Mus musculus Wasf3 – Actin-binding protein WASF3

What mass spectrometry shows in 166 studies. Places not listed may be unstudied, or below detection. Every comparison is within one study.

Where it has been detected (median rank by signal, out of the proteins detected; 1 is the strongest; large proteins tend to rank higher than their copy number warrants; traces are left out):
- midbrain [#860 of 5100 (1 study)]
- primary neurons [#1600 of 9200 (1 study)]
- dentate gyrus [#1100 of 3800 (2 studies, 940 to 1300)]
- cerebellum [#1600 of 5500 (9 studies, middle half 1400 to 2000)]
- striatum [#1600 of 5400 (8 studies, middle half 1400 to 2000)]
- mixed forebrain culture [#1300 of 3300 (1 study)]
- brain [#1800 of 5000 (40 studies, middle half 1400 to 2200)]
- hypothalamus [#1800 of 5000 (8 studies, middle half 1300 to 3200)]
- thalamus [#2500 of 8800 (1 study)]
- neural retina [#2100 of 6200 (2 studies, 1600 to 2600)]
- urine [#1200 of 2000 (1 study)]
- retina [#1800 of 4500 (10 studies, middle half 1400 to 2300)]
- cerebral cortex [#2000 of 5600 (12 studies, middle half 1700 to 2300)]
- hippocampus [#1800 of 4400 (38 studies, middle half 1400 to 2300)]
- frontal cortex [#2100 of 5400 (2 studies, 2000 to 2100)]
- nucleus accumbens [#1200 of 1900 (3 studies, 910 to 1300)]
- cortex [#1800 of 4200 (3 studies, 1700 to 4000)]
- hippocampal CA pyramidal cell layer [#1800 of 3800 (1 study)]
- corpus callosum [#2100 of 5100 (2 studies, 1900 to 2300)]
- olfactory bulb [#1800 of 3600 (3 studies, 1800 to 2500)]
- astrocytes [#2400 of 6200 (1 study)]
- spinal cord [#1800 of 3500 (3 studies, 1800 to 2300)]
- prefrontal cortex [#2300 of 5600 (4 studies, 2200 to 2500)]
- medial prefrontal cortex [#1500 of 2400 (1 study)]
- forebrain [#2200 of 4700 (2 studies, 1000 to 3300)]
- cultured hippocampal neurons [#2100 of 4400 (1 study)]
- Purkinje cells [#1600 of 2600 (1 study)]
- dentate gyrus granule cell layer [#2200 of 3700 (1 study)]
- ventral tegmental area [#2100 of 3200 (1 study)]
- hippocampal neurons [#3400 of 7300 (2 studies, 3300 to 3600)]
- cortical neurons (Mus musculus with West Nile virus) [#2800 of 4800 (1 study)]
- circle of Willis [#2600 of 4000 (1 study)]
- dorsal root ganglion [#4000 of 7900 (3 studies, 3200 to 5200)]
- cortical neurons [#3700 of 6000 (3 studies, 2100 to 4000)]
- kidney [#4700 of 8200 (2 studies, 3300 to 6000)]
- liver [#5100 of 8100 (2 studies, 3800 to 6400)]
- hippocampal graft (Homo sapiens with Mus musculus) [#5100 of 7600 (1 study)]
- spinal cord stem cell cultures [#5200 of 7700 (1 study)]

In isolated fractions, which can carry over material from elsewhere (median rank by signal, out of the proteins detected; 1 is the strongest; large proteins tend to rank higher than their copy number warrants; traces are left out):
- striatum, synaptosomes [#1200 of 7800 (1 study)]
- brain, membranes [#970 of 3900 (2 studies, 810 to 1100)]
- hippocampus, synaptosomes [#1300 of 6600 (2 studies, 830 to 1800)]
- cerebral cortex, synaptoneurosomes [#1800 of 8600 (1 study)]
- inferior colliculus, synaptosome-enriched P2 fraction [#1300 of 4700 (1 study)]
- cerebral cortex, synaptosomes [#1700 of 8100 (1 study)]
- cortical neuron neurites, neurites [#1300 of 4500 (1 study)]
- hippocampus, cytosol [#1900 of 7800 (1 study)]
- cerebral cortex, cytosol [#2200 of 8200 (1 study)]

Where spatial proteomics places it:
- plasma membrane (UniProt gives cytoplasm and cytoskeleton) [E14TG2a cells]

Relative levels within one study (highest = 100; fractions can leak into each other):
- brain 100, kidney 36, liver 26
- brain 100, kidney 23, liver 19
- brain 100, stomach 10, large intestine 6
- dorsal spinal cord 100, sciatic nerve 25, dorsal root ganglion 23

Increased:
- 4 weeks vs 1 week of age [brain of C57BL/6J mice]: 2.5× (n=9)

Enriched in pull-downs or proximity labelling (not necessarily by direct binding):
- APEX2-CDK3 proximity labeling vs control AAV [biotin-phenol proximity-labeled streptavidin pull-downs from AAV-infected primary mouse cortical neurons]: 4.8× (n=3)
- APEX2 labeling vs APEX2-negative control [streptavidin pull-downs from striatum of adult mice with APEX2 expressed in dopaminergic neurons]: quantified only in Str APEX2 (n=4)
- Anxa1-Cre APEX2 pull-down vs Cre-negative control, Lrrk2 G2019S vehicle [streptavidin pull-downs of APEX2-biotinylated proteins from the striatum of adult mice with Anxa1-Cre-targeted dopamine axons]: 19× (n=3)
- APEX2 labeling vs APEX2-negative control [streptavidin pull-downs from ventral midbrain of adult mice with APEX2 expressed in dopaminergic neurons]: quantified only in VM APEX2 (n=4)

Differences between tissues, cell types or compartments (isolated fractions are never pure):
- isolated brain endothelial cells vs full brain tissue [Mus musculus]: 34× lower (n=4)
- cerebellum vs hippocampus, males [Mus musculus synaptic membranes]: 1.6× higher (n=4)
- dorsal spinal cord vs dorsal root ganglia [Mus musculus]: 4.5× higher (n=6)
- kidney vs brain [Mus musculus]: 2.8× lower (n=2)
- kidney vs brain [Mus musculus]: 4.5× lower (n=2)
- liver vs brain [Mus musculus]: 3.8× lower (n=2)
- liver vs brain [Mus musculus]: 5.3× lower (n=2)